## LOC100517166 – Transmembrane protein 14C, Sus scrofa [A0A480ZG93]

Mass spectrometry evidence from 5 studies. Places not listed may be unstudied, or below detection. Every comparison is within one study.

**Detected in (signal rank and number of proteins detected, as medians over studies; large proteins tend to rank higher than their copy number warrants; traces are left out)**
liver; rank 2000 of 3700 (2 studies, 1000 to 2900)
lung; rank 2800 of 6100 (1 study)
anterior pituitary cells; rank 3500 of 6400 (1 study)
pituitary gland; rank 3500 of 6400 (1 study)